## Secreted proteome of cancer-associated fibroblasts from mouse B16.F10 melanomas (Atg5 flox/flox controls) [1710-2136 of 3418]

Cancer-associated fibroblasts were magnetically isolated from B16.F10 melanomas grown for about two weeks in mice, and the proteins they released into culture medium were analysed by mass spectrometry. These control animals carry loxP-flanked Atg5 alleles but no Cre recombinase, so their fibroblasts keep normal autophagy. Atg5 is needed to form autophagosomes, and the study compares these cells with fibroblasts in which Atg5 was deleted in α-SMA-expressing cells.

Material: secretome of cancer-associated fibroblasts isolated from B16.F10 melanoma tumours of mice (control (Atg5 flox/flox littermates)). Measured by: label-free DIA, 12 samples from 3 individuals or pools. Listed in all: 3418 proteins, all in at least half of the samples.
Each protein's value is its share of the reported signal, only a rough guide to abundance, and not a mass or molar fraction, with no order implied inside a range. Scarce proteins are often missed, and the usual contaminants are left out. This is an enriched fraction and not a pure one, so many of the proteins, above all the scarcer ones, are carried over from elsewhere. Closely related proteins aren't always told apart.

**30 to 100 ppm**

| Gene | Name |
| --- | --- |
| Abhd10 | Palmitoyl-protein thioesterase ABHD10, mitochondrial |
| Abhd14a | Protein ABHD14A |
| Abi2/Abi1 | Abl interactor 2 |
| Acacb/Acaca | Acetyl-CoA carboxylase 2 |
| Acadl | Long-chain specific acyl-CoA dehydrogenase, mitochondrial |
| Acadsb | Short/branched chain specific acyl-CoA dehydrogenase, mitochondrial |
| Acbd3 | Golgi resident protein GCP60 |
| Acin1 | Apoptotic chromatin condensation inducer in the nucleus |
| Actr10 | Actin-related protein 10 |
| Adam15 | Disintegrin and metalloproteinase domain-containing protein 15 |
| Adam9 | Disintegrin and metalloproteinase domain-containing protein 9 |
| Adamtsl4 | ADAMTS-like protein 4 |
| Add1 | Alpha-adducin |
| Add3 | Gamma-adducin |
| Adpgk | ADP-dependent glucokinase |
| Agl | Glycogen debranching enzyme |
| Akr1c13 | Aldo-keto reductase family 1 member C13 |
| Akt1s1 | Proline-rich AKT1 substrate 1 |
| Alkbh3 | Alpha-ketoglutarate-dependent dioxygenase alkB homolog 3 |
| Anln | Anillin |
| Anxa11 | Annexin A11 |
| Anxa4 | Annexin A4 |
| Ap1g2 | AP-1 complex subunit gamma-like 2 |
| Arf5 | ADP-ribosylation factor 5 |
| Arfgap1 | ADP-ribosylation factor GTPase-activating protein 1 |
| Arfip1 | Arfaptin-1 |
| Arpin | Arpin |
| Atp6v1c1 | V-type proton ATPase subunit C 1 |
| Babam1 | BRISC and BRCA1-A complex member 1 |
| Bag3 | BAG family molecular chaperone regulator 3 |
| Bag5 | BAG family molecular chaperone regulator 5 |
| Bcas2 | Pre-mRNA-splicing factor SPF27 |
| Bccip | BRCA2 and CDKN1A-interacting protein |
| Bcl2l13 | Bcl-2-like protein 13 |
| Birc6 | Dual E2 ubiquitin-conjugating enzyme/E3 ubiquitin-protein ligase BIRC6 |
| Bles03 | UPF0696 protein C11orf68 homolog |
| Bloc1s5 | Biogenesis of lysosome-related organelles complex 1 subunit 5 |
| Bmp1 | Bone morphogenetic protein 1 |
| Bod1l | Biorientation of chromosomes in cell division protein 1-like 1 |
| Bphl | Serine hydrolase BPHL |
| Brd2/Brd4 | Bromodomain-containing protein 2 |
| Brox | BRO1 domain-containing protein BROX |
| Bzw2 | eIF5-mimic protein 1 |
| Camk1 | Calcium/calmodulin-dependent protein kinase type 1 |
| Carhsp1 | Calcium-regulated heat stable protein 1 |
| Cask | Peripheral plasma membrane protein CASK |
| Casp6 | Caspase-6 |
| Casp8 | Caspase-8 |
| Cast | Calpastatin |
| Ccdc50 | Coiled-coil domain-containing protein 50 |
| Ccdc93 | Coiled-coil domain-containing protein 93 |
| Cdc40 | Pre-mRNA-processing factor 17 |
| Celf2 | CUGBP Elav-like family member 2 |
| Cggbp1 | CGG triplet repeat-binding protein 1 |
| Cherp | Calcium homeostasis endoplasmic reticulum protein |
| Chmp1b1/Chmp1b2 | Charged multivesicular body protein 1B1 |
| Chmp1b2 | Charged multivesicular body protein 1B2 |
| Chmp2a | Charged multivesicular body protein 2a |
| Chmp2b | Charged multivesicular body protein 2b |
| Chsy3 | Chondroitin sulfate synthase 3 |
| Clip1 | CAP-Gly domain-containing linker protein 1 |
| Cluh | Clustered mitochondria protein homolog |
| Cmbl | Carboxymethylenebutenolidase homolog |
| Cnn2 | Calponin-2 |
| Cnot1 | CCR4-NOT transcription complex subunit 1 |
| Cnot2 | CCR4-NOT transcription complex subunit 2 |
| Cnot9 | CCR4-NOT transcription complex subunit 9 |
| Col4a5 | Col4a5 protein |
| Cox5b | Cytochrome c oxidase subunit 5B, mitochondrial |
| Cpox | Oxygen-dependent coproporphyrinogen-III oxidase, mitochondrial |
| Cpsf1 | Cleavage and polyadenylation specificity factor subunit 1 |
| Cryzl1 | Quinone oxidoreductase-like protein 1 |
| Csde1 | Cold shock domain-containing protein E1 |
| Csf1 | Macrophage colony-stimulating factor 1 |
| Csk | Tyrosine-protein kinase CSK |
| Cstf3 | Cleavage stimulation factor subunit 3 |
| Ctbs | Di-N-acetylchitobiase |
| Ctsh | Pro-cathepsin H |
| Cul4a | Cullin-4A |
| Cwc15 | Spliceosome-associated protein CWC15 homolog |
| Cyc1 | Cytochrome c1, heme protein, mitochondrial |
| Cyria/Cyrib | CYFIP-related Rac1 interactor A |
| Dctn6 | Dynactin subunit 6 |
| Dctpp1 | dCTP pyrophosphatase 1 |
| Dcun1d1 | DCN1-like protein 1 |
| Dcxr | L-xylulose reductase |
| Ddi2 | Protein DDI1 homolog 2 |
| Ddx42 | ATP-dependent RNA helicase DDX42 |
| Denr | Density-regulated protein |
| Dera | Deoxyribose-phosphate aldolase |
| Dglucy | D-glutamate cyclase, mitochondrial |
| Diablo | Diablo IAP-binding mitochondrial protein |
| Dlg1 | Disks large homolog 1 |
| Dnajc2 | DnaJ homolog subfamily C member 2 |
| Dnajc7 | DnaJ homolog subfamily C member 7 |
| Dnajc8 | DnaJ homolog subfamily C member 8 |
| Dnase2 | Deoxyribonuclease-2-alpha |
| Dock1 | Dedicator of cytokinesis protein 1 |
| Dock7 | Dedicator of cytokinesis protein 7 |
| Dok1 | Docking protein 1 |
| Dpp9 | Dipeptidyl peptidase 9 |
| Dr1 | Protein Dr1 |
| Drg2 | Developmentally-regulated GTP-binding protein 2 |
| Dtd2 | D-aminoacyl-tRNA deacylase 2 |
| Dtymk | Thymidylate kinase |
| Dynll2 | Dynein light chain 2, cytoplasmic |
| Echs1 | Enoyl-CoA hydratase, mitochondrial |
| Eea1 | Early endosome antigen 1 |
| Eefsec | Selenocysteine-specific elongation factor |
| Eif2b5 | Translation initiation factor eIF2B subunit epsilon |
| Elmo2 | Engulfment and cell motility protein 2 |
| Emb | Embigin |
| Eml4 | Echinoderm microtubule-associated protein-like 4 |
| Enpp5 | Ectonucleotide pyrophosphatase/phosphodiesterase family member 5 |
| ENSEMBL:ENSBTAP00000018574 |  |
| ENSEMBL:ENSBTAP00000034412 |  |
| ENSEMBL:ENSBTAP00000037665 |  |
| Erap1 | Endoplasmic reticulum aminopeptidase 1 |
| Ethe1 | Persulfide dioxygenase ETHE1, mitochondrial |
| Exosc2 | Exosome complex component RRP4 |
| Exosc6 | Exosome complex component MTR3 |
| Ext2 | Exostosin-2 |
| Fadd | FAS-associated death domain protein |
| Fam114a1 | Protein Noxp20 |
| Fam114a2 | Protein FAM114A2 |
| Farp1 | FERM, ARHGEF and pleckstrin domain-containing protein 1 |
| Fcsk | L-fucose kinase |
| Fkbp5 | Peptidyl-prolyl cis-trans isomerase FKBP5 |
| Fkbp9 | Peptidyl-prolyl cis-trans isomerase FKBP9 |
| Fmr1 | Fragile X messenger ribonucleoprotein 1 |
| Fnta | Protein farnesyltransferase/geranylgeranyltransferase type-1 subunit alpha |
| Frmd4a | FERM domain-containing protein 4A |
| Fscn1 | Fascin |
| Fubp3 | Far upstream element (FUSE)-binding protein 3 |
| G3bp2 | Ras GTPase-activating protein-binding protein 2 |
| Galc | Galactocerebrosidase |
| Galnt1 | Polypeptide N-acetylgalactosaminyltransferase 1 |
| Gar1 | H/ACA ribonucleoprotein complex subunit 1 |
| Gatd1 | Glutamine amidotransferase-like class 1 domain-containing protein 1 |
| Gcc2 | GRIP and coiled-coil domain-containing protein 2 |
| Gemin5 | Gem-associated protein 5 |
| Gipc1 | PDZ domain-containing protein GIPC1 |
| Git1 | ARF GTPase-activating protein GIT1 |
| Glud1 | Glutamate dehydrogenase 1, mitochondrial |
| Gmpr | GMP reductase 1 |
| Gmpr2 | GMP reductase 2 |
| Gnb2 | Guanine nucleotide-binding protein G(I)/G(S)/G(T) subunit beta-2 |
| Gng12 | Guanine nucleotide-binding protein G(I)/G(S)/G(O) subunit gamma-12 |
| Gnptg | N-acetylglucosamine-1-phosphotransferase subunit gamma |
| Golgb1 | Golgi autoantigen, golgin subfamily b, macrogolgin 1 |
| Gpd1l | Glycerol-3-phosphate dehydrogenase 1-like protein |
| Gpr37 | Prosaposin receptor GPR37 |
| Gprc5b | G-protein coupled receptor family C group 5 member B |
| Gpx4 | Phospholipid hydroperoxide glutathione peroxidase GPX4 |
| Gripap1 | GRIP1-associated protein 1 |
| Grpel1 | GrpE protein homolog 1, mitochondrial |
| Grwd1 | Glutamate-rich WD repeat-containing protein 1 |
| Gstm5 | Glutathione S-transferase Mu 5 |
| Gstm7 | Glutathione S-transferase Mu 7 |
| Gstt3 | Glutathione S-transferase theta-3 |
| Gtf2a2 | Transcription initiation factor IIA subunit 2 |
| Guk1 | Guanylate kinase |
| Gxylt2 | Glucoside xylosyltransferase 2 |
| H2-L | H-2 class I histocompatibility antigen, L-D alpha chain |
| H2bc26/H2bu2 | Histone H2B type 3-B |
| Hip1 | Huntingtin-interacting protein 1 |
| Hmbs | Porphobilinogen deaminase |
| Hmox1 | Heme oxygenase 1 |
| Hnrnpa0 | Heterogeneous nuclear ribonucleoprotein A0 |
| Hnrnpul2 | Heterogeneous nuclear ribonucleoprotein U-like protein 2 |
| Hp1bp3 | Heterochromatin protein 1-binding protein 3 |
| Hras | GTPase HRas |
| Hs1bp3 | HCLS1-binding protein 3 |
| Hsd17b4 | Peroxisomal multifunctional enzyme type 2 |
| Hspa1b/Hspa1a | Heat shock 70 kDa protein 1B |
| Hspa1l/Hspa1b/Hspa1a | Heat shock 70 kDa protein 1-like |
| Icoslg | ICOS ligand |
| Idh3b | Isocitrate dehydrogenase |
| Igbp1 | Immunoglobulin-binding protein 1 |
| Il1rap | Interleukin-1 receptor accessory protein |
| Ipo4 | Importin-4 |
| Ireb2 | Iron-responsive element-binding protein 2 |
| Iscu | Iron-sulfur cluster assembly enzyme ISCU |
| Isoc1 | Isochorismatase domain-containing protein 1 |
| Isyna1 | Inositol-3-phosphate synthase 1 |
| Itga6 | Integrin alpha-6 |
| Kif5a/Kif5b | Kinesin heavy chain isoform 5A |
| Klhdc4 | Kelch domain-containing protein 4 |
| Kpna1 | Importin subunit alpha-5 |
| Kyat3 | Kynurenine--oxoglutarate transaminase 3 |
| L1cam | Neural cell adhesion molecule L1 |
| L3hypdh | Trans-L-3-hydroxyproline dehydratase |
| Lamtor3 | Ragulator complex protein LAMTOR3 |
| Lamtor4 | Ragulator complex protein LAMTOR4 |
| Lancl1 | Glutathione S-transferase LANCL1 |
| Larp4 | La-related protein 4 |
| Larp7 | La-related protein 7 |
| Lcp1 | Plastin-2 |
| Lig1 | DNA ligase 1 |
| Lmnb2 | Lamin-B2 |
| Lnpep | Leucyl-cystinyl aminopeptidase |
| Lnpk | Endoplasmic reticulum junction formation protein lunapark |
| Lpp | Lipoma-preferred partner homolog |
| Lrrfip2 | Leucine-rich repeat flightless-interacting protein 2 |
| Lsm6 | U6 snRNA-associated Sm-like protein LSm6 |
| Luc7l3 | Luc7-like protein 3 |
| Ly75 | Lymphocyte antigen 75 |
| Lyar | Cell growth-regulating nucleolar protein |
| Lzic | Protein LZIC |
| Man1a1 | Mannosyl-oligosaccharide 1,2-alpha-mannosidase IA |
| Man2c1 | Alpha-mannosidase 2C1 |
| Map3k20 | Mitogen-activated protein kinase kinase kinase 20 |
| Mapk14 | Mitogen-activated protein kinase 14 |
| Mapk9 | Mitogen-activated protein kinase 9 |
| Mat2b | Methionine adenosyltransferase 2 subunit beta |
| Mavs | Mitochondrial antiviral-signaling protein |
| Mbnl2 | Muscleblind-like protein 2 |
| Mesd | LRP chaperone MESD |
| Mgat4a | Alpha-1,3-mannosyl-glycoprotein 4-beta-N-acetylglucosaminyltransferase A |
| Mgat4b | Alpha-1,3-mannosyl-glycoprotein 4-beta-N-acetylglucosaminyltransferase B |
| Mroh1 | Maestro heat-like repeat-containing protein family member 1 |
| Mrrf | Ribosome-recycling factor, mitochondrial |
| Mrto4 | mRNA turnover protein 4 homolog |
| Msra | Mitochondrial peptide methionine sulfoxide reductase |
| Msto1 | Protein misato homolog 1 |
| Mta2 | Metastasis-associated protein MTA2 |
| Mtmr2 | Phosphatidylinositol-3,5-bisphosphate 3-phosphatase MTMR2 |
| Mvb12a | Multivesicular body subunit 12A |
| Mvk | Mevalonate kinase |
| Myadm | Myeloid-associated differentiation marker |
| Myef2 | Myelin expression factor 2 |
| Myh11/Myh9 | Myosin-11 |
| Myo1c | Unconventional myosin-Ic |
| Myo6 | Unconventional myosin-VI |
| Naa25 | N-alpha-acetyltransferase 25, NatB auxiliary subunit |
| Nagk | N-acetyl-D-glucosamine kinase |
| Ncapg | Non-SMC condensin I complex, subunit G |
| Nckap5l | Nck-associated protein 5-like |
| Ncoa5 | Nuclear receptor coactivator 5 |
| Nedd4l | E3 ubiquitin-protein ligase NEDD4-like |
| Nemf | Ribosome quality control complex subunit NEMF |
| Nhlrc2 | NHL repeat-containing protein 2 |
| Nhlrc3 | NHL repeat-containing protein 3 |
| Niban2 | Protein Niban 2 |
| Nit1 | Deaminated glutathione amidase |
| Nln | Neurolysin, mitochondrial |
| Nmi | N-myc-interactor |
| Nop16 | Nucleolar protein 16 |
| Nop2 | 28S rRNA (cytosine-C(5))-methyltransferase |
| Nsf | Vesicle-fusing ATPase |
| Nsun2 | RNA cytosine C(5)-methyltransferase NSUN2 |
| Nt5c3b | 7-methylguanosine phosphate-specific 5'-nucleotidase |
| Nucb2 | Nucleobindin-2 |
| Nudcd1 | NudC domain-containing protein 1 |
| Nufip2 | FMR1-interacting protein NUFIP2 |
| Opa1 | Dynamin-like GTPase OPA1, mitochondrial |
| Osbp | Oxysterol-binding protein 1 |
| Osgep | tRNA N6-adenosine threonylcarbamoyltransferase |
| Pacs1 | Phosphofurin acidic cluster sorting protein 1 |
| Paox | Peroxisomal N(1)-acetyl-spermine/spermidine oxidase |
| Pcsk9 | Proprotein convertase subtilisin/kexin type 9 |
| Pcyox1 | Prenylcysteine oxidase 1 |
| Pcyt2 | Ethanolamine-phosphate cytidylyltransferase |
| Pdcd4 | Programmed cell death protein 4 |
| Pds5b | Sister chromatid cohesion protein PDS5 homolog B |
| Pea15 | Astrocytic phosphoprotein PEA-15 |
| Pgpep1 | Pyroglutamyl-peptidase 1 |
| Pik3ip1 | Phosphoinositide-3-kinase-interacting protein 1 |
| Pitpna | Phosphatidylinositol transfer protein alpha isoform |
| Plaur | Urokinase plasminogen activator surface receptor |
| Plcg1 | 1-phosphatidylinositol 4,5-bisphosphate phosphodiesterase gamma-1 |
| Plekha5 | Pleckstrin homology domain-containing, family A member 5 |
| Plekhb2 | Pleckstrin homology domain-containing family B member 2 |
| Plrg1 | Pleiotropic regulator 1 |
| Plscr3 | Phospholipid scramblase 3 |
| Plxnb1 | Plexin-B1 |
| Plxnd1 | Plexin-D1 |
| Pofut1 | GDP-fucose protein O-fucosyltransferase 1 |
| Polr2b | DNA-directed RNA polymerase II subunit RPB2 |
| Polr2c | DNA-directed RNA polymerase II subunit RPB3 |
| Polr2h | DNA-directed RNA polymerases I, II, and III subunit RPABC3 |
| Pomgnt1 | Protein O-linked-mannose beta-1,2-N-acetylglucosaminyltransferase 1 |
| Ppfia1 | Ppfia1 protein |
| Ppie | Peptidyl-prolyl cis-trans isomerase E |
| Ppih | Peptidyl-prolyl cis-trans isomerase H |
| Ppp1cc | Serine/threonine-protein phosphatase PP1-gamma catalytic subunit |
| Ppp1r12b/Ppp1r12a | Protein phosphatase 1 regulatory subunit 12B |
| Ppp1r2 | Protein phosphatase inhibitor 2 |
| Ppp1r8 | Nuclear inhibitor of protein phosphatase 1 |
| Ppp4c | Serine/threonine-protein phosphatase 4 catalytic subunit |
| Ppp4r2 | Serine/threonine-protein phosphatase 4 regulatory subunit 2 |
| Ppp6r1 | Serine/threonine-protein phosphatase 6 regulatory subunit 1 |
| Prelp | Prolargin |
| Prkacb | cAMP-dependent protein kinase catalytic subunit beta |
| Prkar2b | cAMP-dependent protein kinase type II-beta regulatory subunit |
| Prps1 | Ribose-phosphate pyrophosphokinase 1 |
| Prpsap1 | Phosphoribosyl pyrophosphate synthase-associated protein 1 |
| Prpsap2 | Phosphoribosyl pyrophosphate synthase-associated protein 2 |
| Prrc1 | Protein PRRC1 |
| Prrc2a | Protein PRRC2A |
| Psme4 | Proteasome activator complex subunit 4 |
| Psmg1 | Proteasome assembly chaperone 1 |
| Psmg3 | Proteasome assembly chaperone 3 |
| Pts | 6-pyruvoyl tetrahydrobiopterin synthase |
| Pus7 | Pseudouridylate synthase 7 homolog |
| Pwp1 | Periodic tryptophan protein 1 homolog |
| Pym1 | Partner of Y14 and mago |
| Qtrt1 | Queuine tRNA-ribosyltransferase catalytic subunit 1 |
| Rab5c | Ras-related protein Rab-5C |
| Rab6a | Ras-related protein Rab-6A |
| Rab8a/Rab8b | Ras-related protein Rab-8A |
| Rabep1 | Rab GTPase-binding effector protein 1 |
| Rabep2 | Rab GTPase-binding effector protein 2 |
| Rabgap1 | Rab GTPase-activating protein 1 |
| Rabggta | Geranylgeranyl transferase type-2 subunit alpha |
| Rabif | Guanine nucleotide exchange factor MSS4 |
| Rae1 | mRNA export factor |
| Raet1e | Retinoic acid early-inducible protein 1-epsilon |
| Rai14 | Ankycorbin |
| Ranbp2 | E3 SUMO-protein ligase RanBP2 |
| Rap1gds1 | Rap1 GTPase-GDP dissociation stimulator 1 |
| Rasa3 | Ras GTPase-activating protein 3 |
| Rbfox2 | RNA binding protein fox-1 homolog 2 |
| Rbm12 | RNA-binding protein 12 |
| Rbm25 | RNA-binding protein 25 |
| Rbmx | RNA-binding motif protein, X chromosome |
| Rheb | GTP-binding protein Rheb |
| Rnf114 | E3 ubiquitin-protein ligase RNF114 |
| Rnmt | mRNA cap guanine-N(7) methyltransferase |
| Rock1/Rock2 | Rho-associated protein kinase 1 |
| Rpn1 | Dolichyl-diphosphooligosaccharide--protein glycosyltransferase subunit 1 |
| Rps6ka3 | Ribosomal protein S6 kinase alpha-3 |
| Rrm1 | Ribonucleoside-diphosphate reductase large subunit |
| Rrs1 | Ribosome biogenesis regulatory protein homolog |
| Rtn3 | Reticulon-3 |
| Safb2 | Scaffold attachment factor B2 |
| Sar1b | Small COPII coat GTPase SAR1B |
| Scrn3 | Secernin-3 |
| Sdf2 | Stromal cell-derived factor 2 |
| Sdk1 | Protein sidekick-1 |
| Sec13 | Protein SEC13 homolog |
| Serf2 | Small EDRK-rich factor 2 |
| Setd7 | Histone-lysine N-methyltransferase SETD7 |
| Sf3b4 | Splicing factor 3B subunit 4 |
| Sf3b5 | Splicing factor 3B subunit 5 |
| Sgce | Epsilon-sarcoglycan |
| Shc1 | SHC-transforming protein 1 |
| Siae | Sialate O-acetylesterase |
| Skic3 | Superkiller complex protein 3 |
| Slc1a5 | Neutral amino acid transporter B(0) |
| Slc31a1 | High affinity copper uptake protein 1 |
| Slc38a10 | Solute carrier family 38 member 10 |
| Slc39a10 | Zinc transporter ZIP10 |
| Slk | STE20-like serine/threonine-protein kinase |
| Smap | Small acidic protein |
| Smarcb1 | SWI/SNF-related matrix-associated actin-dependent regulator of chromatin subfamily B member 1 |
| Smarcc1 | SWI/SNF complex subunit SMARCC1 |
| Smc3 | Structural maintenance of chromosomes protein 3 |
| Smc4 | Structural maintenance of chromosomes protein 4 |
| Smu1 | WD40 repeat-containing protein SMU1 |
| Snapin | SNARE-associated protein Snapin |
| Snx18 | Sorting nexin-18 |
| Spag7 | Sperm-associated antigen 7 |
| Spag9 | C-Jun-amino-terminal kinase-interacting protein 4 |
| Sptb/Sptbn1 | Spectrin beta chain, erythrocytic |
| Sra1 | Steroid receptor RNA activator 1 |
| Srgap2 | SLIT-ROBO Rho GTPase-activating protein 2 |
| Sri | Sorcin |
| Srp14 | Signal recognition particle 14 kDa protein |
| Srsf10 | Serine/arginine-rich splicing factor 10 |
| Srxn1 | Sulfiredoxin-1 |
| St3gal1 | CMP-N-acetylneuraminate-beta-galactosamide-alpha-2,3-sialyltransferase 1 |
| Stam2 | Signal transducing adapter molecule 2 |
| Stk24 | Serine/threonine-protein kinase 24 |
| Stk3 | Serine/threonine-protein kinase 3 |
| Strbp/Ilf3 | Spermatid perinuclear RNA-binding protein |
| Strn | Striatin |
| Strn3 | Striatin-3 |
| Strn4 | Striatin-4 |
| Stx6 | Syntaxin-6 |
| Stxbp2 | Syntaxin-binding protein 2 |
| Suclg2 | Succinate--CoA ligase [GDP-forming] subunit beta, mitochondrial |
| Sumf1 | Formylglycine-generating enzyme |
| Sytl2 | Synaptotagmin-like protein 2 |
| Tatdn1 | Deoxyribonuclease TATDN1 |
| Tbcd | Tubulin-specific chaperone D |
| Tes | Testin |
| Tia1 | Cytotoxic granule associated RNA binding protein TIA1 |
| Tigar | Fructose-2,6-bisphosphatase TIGAR |
| Timm10 | Mitochondrial import inner membrane translocase subunit Tim10 |
| Timm50 | Mitochondrial import inner membrane translocase subunit TIM50 |
| Tomm34 | Mitochondrial import receptor subunit TOM34 |
| Tpd52l1 | Tumor protein D53 |
| Tpr | Nucleoprotein TPR |
| Trappc3 | Trafficking protein particle complex subunit 3 |
| TREMBL:Q1RMK2 |  |
| Trir | Telomerase RNA component interacting RNase |
| Tspan3 | Tetraspanin-3 |
| Tubb1 | Tubulin beta-1 chain |
| Tufm | Elongation factor Tu, mitochondrial |
| Tulp3 | Tubby-related protein 3 |
| Txn2 | Thioredoxin, mitochondrial |
| Txnrd3 | Thioredoxin reductase 3 |
| Tyms | Thymidylate synthase |
| Tyro3 | Tyrosine-protein kinase receptor TYRO3 |
| Tyw5 | tRNA wybutosine-synthesizing protein 5 |
| Ubap2 | Ubiquitin-associated protein 2 |
| Ube2r2 | Ubiquitin-conjugating enzyme E2 R2 |
| Ubp1 | Upstream-binding protein 1 |
| Ubxn6 | UBX domain-containing protein 6 |
| Umps | Uridine 5'-monophosphate synthase |
| Uvrag | UV radiation resistance-associated protein |
| Vamp8 | Vesicle-associated membrane protein 8 |
| Vegfc | Vascular endothelial growth factor C |
| Vma22 | Vacuolar ATPase assembly protein VMA22 |
| Vps33a | Vacuolar protein sorting-associated protein 33A |
| Vps35l | VPS35 endosomal protein-sorting factor-like |
| Vps37c | Vacuolar protein sorting-associated protein 37C |
| Vrk1 | Serine/threonine-protein kinase VRK1 |
| Washc2 | WASH complex subunit 2 |
| Wdr12 | Ribosome biogenesis protein WDR12 |
| Wipf3 | WAS/WASL-interacting protein family member 3 |
| Xrcc6 | X-ray repair cross-complementing protein 6 |
| Xylt1 | Xylosyltransferase 1 |
| Zcchc8 | Zinc finger CCHC domain-containing protein 8 |
| Zfpl1 | Zinc finger protein-like 1 |
| Zfr | Zinc finger RNA-binding protein |